# ATP5C1 ATP synthase subunit gamma, Sus scrofa [A0A0B8RW24]

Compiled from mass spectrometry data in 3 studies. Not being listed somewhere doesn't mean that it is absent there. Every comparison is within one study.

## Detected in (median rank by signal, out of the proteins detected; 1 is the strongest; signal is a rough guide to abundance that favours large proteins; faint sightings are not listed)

pituitary gland — no. 180 of 6400 (1 study)
sperm — no. 150 of 1300 (1 study)
oocytes — no. 1100 of 1700 (1 study)